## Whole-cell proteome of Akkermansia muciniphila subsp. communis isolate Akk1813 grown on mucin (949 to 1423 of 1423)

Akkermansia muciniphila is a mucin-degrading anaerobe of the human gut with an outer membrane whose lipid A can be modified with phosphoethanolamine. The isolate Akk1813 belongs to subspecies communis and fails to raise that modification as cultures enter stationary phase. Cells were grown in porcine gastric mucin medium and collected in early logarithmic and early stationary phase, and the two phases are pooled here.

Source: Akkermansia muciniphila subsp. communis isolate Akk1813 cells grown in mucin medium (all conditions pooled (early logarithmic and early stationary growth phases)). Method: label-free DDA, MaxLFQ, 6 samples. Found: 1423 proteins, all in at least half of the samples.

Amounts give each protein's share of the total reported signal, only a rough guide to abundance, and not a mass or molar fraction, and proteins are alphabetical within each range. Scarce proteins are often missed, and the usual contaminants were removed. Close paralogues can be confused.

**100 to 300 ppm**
gene_name	protein_id	protein
Amuc_0080	B2ULD6	non-specific serine/threonine protein kinase
Amuc_0471	B2UNT9	Phosphopantothenate--cysteine ligase
Amuc_1988	B2UNT3	Uncharacterized protein
Amuc_2178	B2UPV7	Amino-acid N-acetyltransferase

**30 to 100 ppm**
gene	accession	description
Amuc_0008	B2UL66	Pseudouridine synthase
Amuc_0018	B2UL76	Xylose isomerase
Amuc_0027	B2UL85	Replication-associated recombination protein A
Amuc_0035	B2UL93	Uncharacterized protein
Amuc_0036	B2UL94	YD repeat protein
Amuc_0051	B2ULA8	Single-stranded-DNA-specific exonuclease RecJ
Amuc_0053	B2ULB0	Periplasmic solute binding protein
Amuc_0069	B2ULC5	NAD-dependent epimerase/dehydratase
Amuc_0073	B2ULC9	UBA/THIF-type NAD/FAD binding protein
Amuc_0075	B2ULD1	PfkB domain protein
Amuc_0085	B2ULE1	Thiamine biosynthesis protein ThiS
Amuc_0089	B2ULP0	DUF488 domain-containing protein
Amuc_0090	B2ULP1	Hydroxymethylbilane synthase
Amuc_0100	B2ULQ1	8-oxo-dGTP diphosphatase
Amuc_0103	B2ULQ4	ABC transporter related
Amuc_0104	B2ULQ5	FtsX-like permease family protein
Amuc_0105	B2ULQ6	RND efflux system, outer membrane lipoprotein, NodT family
Amuc_0106	B2ULQ7	Beta-lactamase
Amuc_0134	B2ULT4	Peptidase M28
Amuc_0136	B2ULT6	VWFA domain-containing protein
Amuc_0137	B2ULT7	SLA1 homology domain-containing protein
Amuc_0145	B2ULU5	4-phytase
Amuc_0156	B2ULV6	ABC transporter related
Amuc_0157	B2ULV7	ABC transporter related
Amuc_0160	B2ULW0	ABC transporter related
Amuc_0168	B2ULW8	O-antigen ligase-related domain-containing protein
Amuc_0177	B2ULX7	peptidoglycan glycosyltransferase
Amuc_0178	B2ULX8	DNA recombination protein RmuC
Amuc_0179	B2ULX9	phosphoglycolate phosphatase
Amuc_0181	B2ULY1	RDD domain containing protein
Amuc_0187	B2UM82	Peptidase M28
Amuc_0188	B2UM83	Esterase/lipase-like protein
Amuc_0191	B2UM86	DUF1573 domain-containing protein
Amuc_0199	B2UM94	TIGR03790 family protein
Amuc_0208	B2UMA3	Glucose-1-phosphate thymidylyltransferase
Amuc_0227	B2UMC1	Alginate export domain-containing protein
Amuc_0228	B2UMC2	site-specific DNA-methyltransferase (adenine-specific)
Amuc_0236	B2UMD0	Ion transport 2 domain protein
Amuc_0241	B2UMD5	Sel1 domain protein repeat-containing protein
Amuc_0252	B2UME6	GYF domain-containing protein
Amuc_0253	B2UME7	Peptidase M23
Amuc_0256	B2UMF0	2-amino-4-hydroxy-6-hydroxymethyldihydropteridine pyrophosphokinase
Amuc_0274	B2UMR0	Putative signal transduction protein with EFhand domain
Amuc_0292	B2UMS8	DUF4332 domain-containing protein
Amuc_0310	B2UMU6	Thioesterase superfamily protein
Amuc_0311	B2UMU7	histidine kinase
Amuc_0312	B2UMU8	Two component, sigma54 specific, transcriptional regulator, Fis family
Amuc_0318	B2UMV4	Permease YjgP/YjgQ family protein
Amuc_0320	B2UMV6	Oligopeptide/dipeptide ABC transporter, ATPase subunit
Amuc_0333	B2UMW6	Chloramphenicol acetyltransferase
Amuc_0337	B2UMX0	Prephenate dehydrogenase
Amuc_0352	B2UMY5	Uncharacterized protein
Amuc_0353	B2UMY6	Uncharacterized protein
Amuc_0354	B2UMY7	TolC family protein
Amuc_0361	B2UMZ4	ABC transporter related
Amuc_0363	B2UMZ6	Short-chain dehydrogenase/reductase SDR
Amuc_0369	B2UN02	beta-N-acetylhexosaminidase
Amuc_0373	B2UNA0	GCN5-related N-acetyltransferase
Amuc_0377	B2UNA4	Transcriptional regulator, TetR family
Amuc_0378	B2UNA5	Redoxin domain protein
Amuc_0381	B2UNA8	HlyC/CorC family transporter
Amuc_0408	B2UND4	ABC transporter related
Amuc_0413	B2UND9	D,D-heptose 1,7-bisphosphate phosphatase
Amuc_0418	B2UNE4	Ankyrin
Amuc_0427	B2UNF3	Replicative DNA helicase
Amuc_0442	B2UNG8	Glycosyl transferase group 1
Amuc_0444	B2UNH0	Serine-type D-Ala-D-Ala carboxypeptidase
Amuc_0461	B2UNI7	PDZ/DHR/GLGF domain protein
Amuc_0463	B2UNI9	Phosphopantothenoylcysteine decarboxylase
Amuc_0465	B2UNJ1	Peptidase M23
Amuc_0473	B2UNU1	Aspartyl protease
Amuc_0478	B2UNU6	Polyphosphate kinase-2-related domain-containing protein
Amuc_0495	B2UNW3	Uncharacterized protein
Amuc_0518	B2UNY6	Uncharacterized protein
Amuc_0542	B2UP10	Siroheme decarboxylase
Amuc_0550	B2UP18	3D domain protein
Amuc_0551	B2UP19	Type-4 uracil-DNA glycosylase
Amuc_0555	B2UP23	HlyC/CorC family transporter
Amuc_0556	B2UP24	Regulatory protein, FmdB family
Amuc_0570	B2UPD0	Uncharacterized protein
Amuc_0607	B2UPG7	Endonuclease/exonuclease/phosphatase
Amuc_0609	B2UPG9	Lipopolysaccharide-assembly
Amuc_0613	B2UPH3	Uracil-DNA glycosylase superfamily
Amuc_0614	B2UPH4	Peptidase C51 domain-containing protein
Amuc_0638	B2UPJ8	Glycosyl transferase group 1
Amuc_0652	B2UPL2	Peptidoglycan glycosyltransferase
Amuc_0662	B2UPW4	Polypeptide-transport-associated domain protein FtsQ-type
Amuc_0671	B2UPX3	3-dehydroquinate synthase
Amuc_0672	B2UPX4	ABC transporter related
Amuc_0677	B2UPX9	Uncharacterized protein
Amuc_0683	B2UPY5	DNA 3'-5' helicase
Amuc_0690	B2UPZ2	Peptidase C39-like domain-containing protein
Amuc_0695	B2UPZ7	Squalene cyclase C-terminal domain-containing protein
Amuc_0706	B2UQ08	Chromosome partition protein Smc
Amuc_0711	B2UQ13	Sodium/hydrogen exchanger
Amuc_0725	B2UQ27	Methylated-DNA--protein-cysteine methyltransferase
Amuc_0735	B2UQ36	YD repeat protein
Amuc_0740	B2UQ41	phosphoglycolate phosphatase
Amuc_0743	B2UQ44	Lipoprotein
Amuc_0746	B2UQ47	Protein-export membrane protein SecG
Amuc_0748	B2UQ49	Riboflavin biosynthesis protein
Amuc_0752	B2UQ53	Metallophosphoesterase
Amuc_0755	B2UQ56	Glycosyl transferase family 9
Amuc_0757	B2UQ58	Glycosyl transferase family 2
Amuc_0760	B2UQ61	Fucosyltransferase C-terminal domain-containing protein
Amuc_0762	B2UQ63	Fucosyltransferase C-terminal domain-containing protein
Amuc_0767	B2UQ67	BFN domain-containing protein
Amuc_0775	B2UQ75	Thioesterase superfamily protein
Amuc_0786	B2UQ85	FAD dependent oxidoreductase
Amuc_0787	B2UQ86	Rhomboid family protein
Amuc_0788	B2UQ87	Mg chelatase, subunit ChlI
Amuc_0789	B2UQ88	PEP-CTERM protein-sorting domain-containing protein
Amuc_0792	B2UQ91	Radical SAM domain protein
Amuc_0794	B2UQ93	Exosortase system-associated protein, TIGR04073 family
Amuc_0810	B2UQA8	2-alkenal reductase
Amuc_0813	B2UQB1	Riboflavin biosynthesis protein RibD
Amuc_0822	B2UQC0	TatD-related deoxyribonuclease
Amuc_0827	B2UQC5	histidine kinase
Amuc_0828	B2UQC6	Two component transcriptional regulator, winged helix family
Amuc_0837	B2UQD5	Sialate O-acetylesterase domain-containing protein
Amuc_0846	B2UQE4	Coagulation factor 5/8 type domain protein
Amuc_0858	B2UQF6	histidine kinase
Amuc_0862	B2UQG0	Anaerobic ribonucleoside-triphosphate reductase
Amuc_0870	B2UQG8	Alkaline phosphatase
Amuc_0873	B2UQH1	Amino acid-binding ACT
Amuc_0875	B2UQH3	Glycoside hydrolase family 16
Amuc_0876	B2UQH4	Heavy metal translocating P-type ATPase
Amuc_0878	B2UQH6	Beta-lactamase domain protein
Amuc_0879	B2UQH7	Glycosyl transferase, WecB/TagA/CpsF family
Amuc_0882	B2UQI0	Late embryogenesis abundant protein
Amuc_0884	B2UQI2	DUF1009 domain-containing protein
Amuc_0894	B2UQJ2	Peptidase membrane zinc metallopeptidase putative
Amuc_0908	B2UQK5	Peptidase M60 domain-containing protein
Amuc_0910	B2UQK7	Transcriptional regulator, LysR family
Amuc_0914	B2UQL1	Cupin 2 conserved barrel domain protein
Amuc_0917	B2UQL4	Peptidase U32
Amuc_0919	B2UQL6	Chromosome partition protein Smc
Amuc_0944	B2UQP1	Glycosyltransferase
Amuc_0960	B2UQQ7	Putative rRNA methylase
Amuc_0966	B2UQR3	L,D-TPase catalytic domain-containing protein
Amuc_0968	B2UQR5	Exopolysaccharide biosynthesis polyprenyl glycosylphosphotransferase
Amuc_0971	B2UQR8	DNA 3'-5' helicase
Amuc_0973	B2UQS0	Monogalactosyldiacylglycerol synthase
Amuc_0986	B2UQT0	Succinate dehydrogenase (Or fumarate reductase) cytochrome b subunit, b558 family
Amuc_0990	B2UQT4	PEP-CTERM protein-sorting domain-containing protein
Amuc_0993	B2UQT6	Sulfatase-modifying factor enzyme-like domain-containing protein
Amuc_0997	B2UQU0	Lipoprotein
Amuc_1016	B2UQV7	DUF3820 family protein
Amuc_1017	B2UQV8	AB hydrolase-1 domain-containing protein
Amuc_1034	B2UQX5	Uncharacterized protein
Amuc_1061	B2UR02	Outer membrane protein-like protein
Amuc_1064	B2UR05	Major facilitator superfamily MFS_1
Amuc_1065	B2UR06	Uncharacterized protein
Amuc_1067	B2UR08	Transcriptional regulator, ArsR family
Amuc_1086	B2UR27	Uncharacterized protein
Amuc_1105	B2UR46	DUF3313 domain-containing protein
Amuc_1110	B2UR51	Two component transcriptional regulator, winged helix family
Amuc_1116	B2UR57	Type-4 uracil-DNA glycosylase
Amuc_1118	B2UR59	Sulfatase
Amuc_1123	B2UR64	Terpene cyclase/mutase family protein
Amuc_1128	B2UR69	Uncharacterized protein
Amuc_1143	B2UR84	YD repeat protein
Amuc_1149	B2UR90	Uncharacterized protein
Amuc_1161	B2URA1	Transcriptional regulator, MerR family
Amuc_1162	B2URA2	Threonine aldolase
Amuc_1168	B2URA8	ABC transporter related
Amuc_1169	B2URA9	Uncharacterized protein
Amuc_1170	B2URB0	ATPase associated with various cellular activities AAA_3
Amuc_1176	B2URB6	TIGR01777 family protein
Amuc_1179	B2URB9	ABC transporter related
Amuc_1182	B2URC2	Sulfatase
Amuc_1191	B2URD1	Putative pre-16S rRNA nuclease
Amuc_1204	B2URE4	Magnesium transport protein CorA
Amuc_1214	B2URF4	Molybdopterin oxidoreductase, iron-sulfur binding subunit
Amuc_1216	B2URF6	Oxidoreductase domain protein
Amuc_1239	B2URH9	Biopolymer transport protein ExbD/TolR
Amuc_1244	B2URI4	N-acetylmuramoyl-L-alanine amidase
Amuc_1268	B2URK8	L-serine dehydratase
Amuc_1274	B2URL4	Uncharacterized protein
Amuc_1279	B2URL9	Metallophosphoesterase
Amuc_1290	B2URM9	Formylglycine-generating enzyme family protein
Amuc_1291	B2URN0	Putative surface layer protein, with cytochrome c domain
Amuc_1292	B2URN1	Endoribonuclease L-PSP
Amuc_1311	B2URQ0	Metallothionein
Amuc_1315	B2URQ4	DUF1848 domain-containing protein
Amuc_1329	B2UKN0	peptide-methionine (R)-S-oxide reductase
Amuc_1362	B2UKR3	Type II toxin-antitoxin system HicA family toxin
Amuc_1382	B2UKT3	Secretion protein HlyD family protein
Amuc_1386	B2UKT7	Dihydropteroate synthase
Amuc_1391	B2UKU2	Abhydrolase family protein
Amuc_1393	B2UKU4	8-amino-7-oxononanoate synthase
Amuc_1402	B2UKV3	Hydrogenase expression/formation protein HypE
Amuc_1420	B2UKX0	Glycoside hydrolase family 97 protein
Amuc_1423	B2UKX2	SLA1 homology domain-containing protein
Amuc_1425	B2UKX4	Kelch repeat-containing protein
Amuc_1437	B2UKY6	CBM6 domain-containing protein
Amuc_1439	B2UKY8	Organic solvent tolerance protein OstA-like protein
Amuc_1452	B2UL01	UvrABC system protein A
Amuc_1455	B2UL04	Uncharacterized protein
Amuc_1461	B2UL10	Ribosomal RNA small subunit methyltransferase E
Amuc_1477	B2UL26	4-hydroxythreonine-4-phosphate dehydrogenase
Amuc_1489	B2UL38	Guanylate kinase
Amuc_1491	B2UL40	Glutamyl-tRNA synthetase class Ic
Amuc_1497	B2UL46	Phage major capsid protein
Amuc_1510	B2UL58	Permease YjgP/YjgQ family protein
Amuc_1512	B2ULE6	OmpA/MotB domain protein
Amuc_1517	B2ULF1	RNA polymerase, sigma-24 subunit, ECF subfamily
Amuc_1518	B2ULF2	Endonuclease/exonuclease/phosphatase
Amuc_1521	B2ULF5	site-specific DNA-methyltransferase (adenine-specific)
Amuc_1526	B2ULG0	Lipoate-protein ligase A-like protein
Amuc_1537	B2ULH1	Outer membrane autotransporter barrel domain protein
Amuc_1541	B2ULH5	Lipid A biosynthesis acyltransferase
Amuc_1542	B2ULH6	Pyruvate formate-lyase-activating enzyme
Amuc_1548	B2ULI2	Ankyrin
Amuc_1549	B2ULI3	Cof-like hydrolase
Amuc_1558	B2ULJ2	Zinc metalloprotease
Amuc_1561	B2ULJ5	DNA 3'-5' helicase
Amuc_1567	B2ULK1	Methylated-DNA--protein-cysteine methyltransferase
Amuc_1579	B2ULL2	DUF4038 domain-containing protein
Amuc_1587	B2ULM0	tRNA-dihydrouridine synthase
Amuc_1594	B2ULM7	NCAIR mutase (PurE)-related protein-like protein
Amuc_1595	B2ULM8	ExsB family protein
Amuc_1605	B2ULN8	Proton-translocating NADH-quinone oxidoreductase, chain M
Amuc_1617	B2ULZ3	Na+/H+ antiporter
Amuc_1619	B2ULZ5	Ribosomal L11 methyltransferase
Amuc_1627	B2UM03	D-alanyl-D-alanine dipeptidase
Amuc_1633	B2UM09	Helicase ATP-dependent domain protein
Amuc_1640	B2UM16	DUF374 domain-containing protein
Amuc_1655	B2UM30	Sulfatase
Amuc_1657	B2UM32	Carboxynorspermidine/carboxyspermidine decarboxylase
Amuc_1666	B2UM40	Beta-galactosidase
Amuc_1667	B2UM41	Glycoside hydrolase family 2 sugar binding
Amuc_1669	B2UM43	beta-N-acetylhexosaminidase
Amuc_1678	B2UM52	Adenosylcobinamide kinase
Amuc_1684	B2UM58	TonB-dependent receptor
Amuc_1692	B2UM66	Dihydrolipoyllysine-residue succinyltransferase
Amuc_1695	B2UM69	Cytochrome bd ubiquinol oxidase subunit I
Amuc_1698	B2UM72	CHASE2 domain-containing protein
Amuc_1699	B2UM73	Aminoglycoside phosphotransferase
Amuc_1701	B2UM75	Transcriptional regulator, MarR family
Amuc_1710	B2UMH2	ATP-dependent DNA helicase RecQ
Amuc_1723	B2UMI5	Outer membrane autotransporter barrel domain protein
Amuc_1727	B2UMI9	histidine kinase
Amuc_1743	B2UMK5	Uncharacterized protein
Amuc_1744	B2UMK6	Tetratricopeptide repeat protein
Amuc_1746	B2UMK8	LicD family protein
Amuc_1747	B2UMK9	Cytidyltransferase-related domain protein
Amuc_1749	B2UML1	Aminotransferase
Amuc_1757	B2UML9	Phosphotransferase system, phosphocarrier protein HPr
Amuc_1762	B2UMM4	Miro domain protein
Amuc_1764	B2UMM6	YqgE/AlgH family protein
Amuc_1766	B2UMM8	Glycosyl transferase family 2
Amuc_1787	B2UMP9	Uncharacterized protein
Amuc_1794	B2UMQ6	Peptidase S24 and S26 domain protein
Amuc_1798	B2UN05	cysteine-S-conjugate beta-lyase
Amuc_1801	B2UN08	Peptidase S15
Amuc_1804	B2UN11	Flavodoxin-like domain-containing protein
Amuc_1810	B2UN17	Transcriptional regulator, MerR family
Amuc_1828	B2UN35	Uncharacterized protein
Amuc_1839	B2UN45	P-type Zn(2+) transporter
Amuc_1842	B2UN48	RNA polymerase, sigma-24 subunit, ECF subfamily
Amuc_1864	B2UN67	TonB family protein
Amuc_1865	B2UN68	MotA/TolQ/ExbB proton channel
Amuc_1870	B2UN73	Alpha-glucosidase
Amuc_1871	B2UN74	Chorismate binding-like protein
Amuc_1892	B2UN95	Glycosyl transferase family 2
Amuc_1898	B2UNJ6	CvpA family protein
Amuc_1905	B2UNK3	site-specific DNA-methyltransferase (adenine-specific)
Amuc_1915	B2UNL2	site-specific DNA-methyltransferase (adenine-specific)
Amuc_1917	B2UNL4	PfkB domain protein
Amuc_1919	B2UNL6	Nucleotidyl transferase
Amuc_1939	B2UNN6	Efflux transporter, RND family, MFP subunit
Amuc_1940	B2UNN7	YbjN domain-containing protein
Amuc_1943	B2UNP0	Tetratricopeptide TPR_2 repeat protein
Amuc_1945	B2UNP2	Uncharacterized protein
Amuc_1985	B2UNT0	MFS transporter
Amuc_1987	B2UNT2	Squalene-hopene cyclase-like protein
Amuc_1989	B2UNT4	LamG domain-containing protein
Amuc_1993	B2UP33	Uncharacterized protein
Amuc_2010	B2UP49	HNH Cas9-type domain-containing protein
Amuc_2012	B2UP51	Transcriptional regulator, BadM/Rrf2 family
Amuc_2028	B2UP67	Transcriptional regulator, MarR family
Amuc_2031	B2UP70	Dihydrofolate reductase
Amuc_2033	B2UP72	Cardiolipin synthase
Amuc_2040	B2UP79	oligopeptidase A
Amuc_2043	B2UP82	RND efflux system, outer membrane lipoprotein, NodT family
Amuc_2050	B2UP89	Transposase IS200-like domain-containing protein
Amuc_2052	B2UP91	Lipid-A-disaccharide synthase
Amuc_2054	B2UP93	C_GCAxxG_C_C family protein
Amuc_2056	B2UP95	Rubrerythrin diiron-binding domain-containing protein
Amuc_2075	B2UPB3	Uncharacterized protein
Amuc_2089	B2UPM0	Glycosyl transferase group 1
Amuc_2101	B2UPN2	RbsD or FucU transport
Amuc_2108	B2UPN9	Glycoside hydrolase family 16
Amuc_2120	B2UPQ1	DUF58 domain-containing protein
Amuc_2123	B2UPQ4	Zinc finger/thioredoxin putative domain-containing protein
Amuc_2130	B2UPR1	Cytochrome B561
Amuc_2151	B2UPT1	SAM-dependent methyltransferase
Amuc_2159	B2UPT8	D-ribose pyranase
Amuc_2160	B2UPT9	Uncharacterized protein
Amuc_2164	B2UPU3	chitinase
Amuc_2172	B2UPV1	GCN5-related N-acetyltransferase
Amuc_2173	B2UPV2	Redoxin domain protein
aroK	B2UMG4	Shikimate kinase
atpC	B2UNX3	ATP synthase epsilon chain
bioA	B2UNW1	Adenosylmethionine-8-amino-7-oxononanoate aminotransferase
coaX	B2UQS1	Type III pantothenate kinase
dacA	B2UNC7	Diadenylate cyclase
dnaG	B2UM01	DNA primase
dtd	B2UQS5	D-aminoacyl-tRNA deacylase
hppA	B2ULG2	Putative K(+)-stimulated pyrophosphate-energized sodium pump
kdpB	B2UR92	Potassium-transporting ATPase ATP-binding subunit
kdpC	B2UR93	Potassium-transporting ATPase KdpC subunit
larC	B2ULM9	Pyridinium-3,5-bisthiocarboxylic acid mononucleotide nickel insertion protein
lgt	B2UR45	Phosphatidylglycerol--prolipoprotein diacylglyceryl transferase
lpxK	B2UPD5	Tetraacyldisaccharide 4'-kinase
menD	B2UPN5	2-succinyl-5-enolpyruvyl-6-hydroxy-3-cyclohexene-1-carboxylate synthase
miaA	B2UPK2	tRNA dimethylallyltransferase
mnmA	B2UPK4	tRNA-specific 2-thiouridylase MnmA
mnmE	B2UPK5	tRNA modification GTPase MnmE
mutL	B2ULE2	DNA mismatch repair protein MutL
nfo	B2UQE3	Probable endonuclease 4
nnrD	B2URH2	ADP-dependent (S)-NAD(P)H-hydrate dehydratase
nth	B2UP17	Endonuclease III
pepT	B2UNN9	Peptidase T
prmC	B2ULA0	Release factor glutamine methyltransferase
proC	B2UP30	Pyrroline-5-carboxylate reductase
pth	B2UPQ2	Peptidyl-tRNA hydrolase
purE	B2ULR5	N5-carboxyaminoimidazole ribonucleotide mutase
queE	B2UQ09	7-carboxy-7-deazaguanine synthase
recR	B2UKM6	Recombination protein RecR
rlmN	B2UNF2	Probable dual-specificity RNA methyltransferase RlmN
rnc	B2UPF8	Ribonuclease 3
rnhB	B2UP22	Ribonuclease HII
rpmH	B2URJ7	Large ribosomal subunit protein bL34
ruvA	B2UKW6	Holliday junction branch migration complex subunit RuvA
ruvB	B2UPI9	Holliday junction branch migration complex subunit RuvB
ruvC	B2UP63	Crossover junction endodeoxyribonuclease RuvC
secY	B2UQN0	Protein translocase subunit SecY
smpB	B2ULK9	SsrA-binding protein
tatC	B2UN92	Sec-independent protein translocase protein TatC
tmk	B2UN87	Thymidylate kinase
trmB	B2UMR3	tRNA (guanine-N(7)-)-methyltransferase
uvrB	B2ULI9	UvrABC system protein B
xseA	B2UMI1	Exodeoxyribonuclease 7 large subunit
xseB	B2UMV0	Exodeoxyribonuclease 7 small subunit

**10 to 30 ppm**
gene	protein_id	description
acpS	B2URE8	Holo-[acyl-carrier-protein] synthase
Amuc_0007	B2UL65	GTP cyclohydrolase 1 type 2 homolog
Amuc_0019	B2UL77	Peptidase M28 domain-containing protein
Amuc_0088	B2ULE4	O-antigen ligase-related domain-containing protein
Amuc_0098	B2ULP9	Fmu (Sun) domain protein
Amuc_0099	B2ULQ0	Phosphodiesterase, MJ0936 family
Amuc_0146	B2ULU6	Alpha-L-fucosidase
Amuc_0154	B2ULV4	Peptidoglycan endopeptidase
Amuc_0224	B2UMB8	Uncharacterized protein
Amuc_0231	B2UMC5	DUF3829 domain-containing protein
Amuc_0250	B2UME4	Uncharacterized protein
Amuc_0280	B2UMR6	Ribonuclease
Amuc_0349	B2UMY2	NERD domain-containing protein
Amuc_0358	B2UMZ1	ABC transporter related
Amuc_0370	B2UN03	Uncharacterized protein
Amuc_0371	B2UN98	Two component regulator propeller domain protein
Amuc_0379	B2UNA6	Cytochrome C family protein
Amuc_0384	B2UNB1	Acetyltransferase
Amuc_0481	B2UNU9	Lipoprotein
Amuc_0500	B2UNW8	GCN5-related N-acetyltransferase
Amuc_0519	B2UNY7	Esterase/lipase-like protein
Amuc_0565	B2UPC5	Sulfatase
Amuc_0582	B2UPE2	L,D-TPase catalytic domain-containing protein
Amuc_0586	B2UPE6	dTTP/UTP pyrophosphatase
Amuc_0657	B2UPV9	Peptidoglycan-binding LysM
Amuc_0766	B2UQ66	Citrate transporter
Amuc_0768	B2UQ68	Ferripyochelin binding protein (Fbp)
Amuc_0770	B2UQ70	Nitroreductase
Amuc_0777	B2UQ76	Uncharacterized oxidoreductase YghA
Amuc_0801	B2UQ99	Cupin 2 conserved barrel domain protein
Amuc_0817	B2UQB5	PH domain-containing protein
Amuc_0842	B2UQE0	Zinc finger SWIM domain protein
Amuc_0855	B2UQF3	Alpha-galactosidase
Amuc_0883	B2UQI1	YtxH domain-containing protein
Amuc_0903	B2UQK0	N-acetylmuramoyl-L-alanine amidase
Amuc_0918	B2UQL5	Dihydrofolate synthase/folylpolyglutamate synthase
Amuc_0939	B2UQN6	Glycosyl transferase family 8
Amuc_0942	B2UQN9	Glycosyl transferase family 11
Amuc_0943	B2UQP0	Glycosyl transferase family 2
Amuc_0949	B2UQP6	Peptidyl-prolyl cis-trans isomerase
Amuc_0962	B2UQQ9	4Fe-4S ferredoxin iron-sulfur binding domain protein
Amuc_1007	B2UQU8	Transcriptional regulator, AraC family
Amuc_1011	B2UQV2	DUF2589 domain-containing protein
Amuc_1023	B2UQW4	TPM domain-containing protein
Amuc_1024	B2UQW5	TPM domain-containing protein
Amuc_1071	B2UR12	Uncharacterized protein
Amuc_1075	B2UR16	ATP-dependent DNA helicase RecQ
Amuc_1077	B2UR18	Glycosyl transferase group 1
Amuc_1089	B2UR30	FeoA family protein
Amuc_1121	B2UR62	DUF2851 family protein
Amuc_1181	B2URC1	DUF304 domain-containing protein
Amuc_1193	B2URD3	Isoprenyl transferase
Amuc_1198	B2URD8	Cobalt ABC transporter, ATPase subunit
Amuc_1224	B2URG4	TonB C-terminal domain-containing protein
Amuc_1226	B2URG6	Endonuclease/exonuclease/phosphatase domain-containing protein
Amuc_1231	B2URH1	DNA repair protein RadC
Amuc_1237	B2URH7	Excinuclease ABC C subunit domain protein
Amuc_1256	B2URJ6	Ribonuclease P protein component
Amuc_1275	B2URL5	Ig-like domain-containing protein
Amuc_1287	B2URM7	LUD domain-containing protein
Amuc_1288	B2URM8	Peptidase U32
Amuc_1316	B2URQ5	Transcriptional regulator, MarR family
Amuc_1324	B2UKM5	Translation initiation factor IF-1
Amuc_1400	B2UKV1	Hydrogenase assembly chaperone hypC/hupF
Amuc_1404	B2UKV4	Sel1 domain protein repeat-containing protein
Amuc_1421	B2UKX1	non-specific serine/threonine protein kinase
Amuc_1446	B2UKZ5	Putative glutamine transport system permease protein GlnP
Amuc_1453	B2UL02	Polymer-forming cytoskeletal protein
Amuc_1511	B2ULE5	Alpha/beta hydrolase
Amuc_1530	B2ULG4	Uncharacterized protein
Amuc_1546	B2ULI0	Lipolytic protein G-D-S-L family
Amuc_1547	B2ULI1	exo-alpha-sialidase
Amuc_1564	B2ULJ8	Type II site-specific deoxyribonuclease
Amuc_1649	B2UM24	Beta-phosphoglucomutase family hydrolase
Amuc_1696	B2UM70	ErfK/YbiS/YcfS/YnhG family protein
Amuc_1784	B2UMP6	Translation initiation factor 2
Amuc_1799	B2UN06	Uncharacterized Fe-S center protein, putative ferredoxin
Amuc_1811	B2UN18	YhcH/YjgK/YiaL family protein
Amuc_1827	B2UN34	Pirin domain protein
Amuc_1834	B2UN41	Uncharacterized protein
Amuc_1855	B2UN58	Binding-protein-dependent transport systems inner membrane component
Amuc_1874	B2UN77	Cytochrome c class I
Amuc_1901	B2UNJ9	Metallophosphoesterase
Amuc_1908	B2UNK6	Uncharacterized protein
Amuc_1913	B2UNL0	Type I restriction enzyme endonuclease subunit
Amuc_1956	B2UNQ3	Cys-tRNA(Pro)/Cys-tRNA(Cys) deacylase
Amuc_1972	B2UNR9	Adenine DNA glycosylase
Amuc_1986	B2UNT1	Secreted protein
Amuc_2062	B2UPA1	Uncharacterized protein
Amuc_2067	B2UPA6	Thioredoxin family protein
Amuc_2079	B2UPB7	protein-tyrosine-phosphatase
Amuc_2109	B2UPP0	beta-N-acetylhexosaminidase
Amuc_2114	B2UPP5	Uncharacterized protein
Amuc_2142	B2UPS2	SecDF P1 head subdomain domain-containing protein
Amuc_2170	B2UPU9	Uncharacterized protein
Amuc_2174	B2UPV3	TfoX domain protein
cas1	B2UP48	CRISPR-associated endonuclease Cas1
dnaA	B2UL60	Chromosomal replication initiator protein DnaA
hemA	B2ULP2	Glutamyl-tRNA reductase
ispE	B2URD5	4-diphosphocytidyl-2-C-methyl-D-erythritol kinase
tadA	B2UR34	tRNA-specific adenosine deaminase
thiL	B2UPF2	Thiamine-monophosphate kinase
tilS	B2UKX8	tRNA(Ile)-lysidine synthase
ybeY	B2UMF7	Endoribonuclease YbeY

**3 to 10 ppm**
gene_name	protein_id	name
Amuc_0082	B2ULD8	Uncharacterized protein
Amuc_0282	B2UMR8	Uncharacterized protein
Amuc_0385	B2UNB2	ErfK/YbiS/YcfS/YnhG family protein
Amuc_0443	B2UNG9	DNA protecting protein DprA
Amuc_0499	B2UNW7	Glycosyl transferase family 2
Amuc_0710	B2UQ12	Cation diffusion facilitator family transporter
Amuc_0754	B2UQ55	Glycosyl transferase family 2
Amuc_0814	B2UQB2	Transferase hexapeptide repeat containing protein
Amuc_1342	B2UKP3	PA14 domain-containing protein
Amuc_1469	B2UL18	Methanolan biosynthesis EpsI domain-containing protein
Amuc_1687	B2UM61	Outer membrane protein beta-barrel domain-containing protein
Amuc_1765	B2UMM7	ErfK/YbiS/YcfS/YnhG family protein
Amuc_1797	B2UN04	DUF3737 domain-containing protein
Amuc_1914	B2UNL1	Restriction modification system DNA specificity domain
Amuc_2058	B2UP97	Uncharacterized protein
Amuc_2080	B2UPB8	Sugar transferase
recF	B2UPF6	DNA replication and repair protein RecF
truA	B2UNB6	tRNA pseudouridine synthase A

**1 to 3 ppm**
gene	protein_id	description
Amuc_2023	B2UP62	Uncharacterized protein
mraY	B2UPL5	Phospho-N-acetylmuramoyl-pentapeptide-transferase

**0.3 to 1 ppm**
gene	accession	protein_name
Amuc_1661	B2UM35	Uncharacterized protein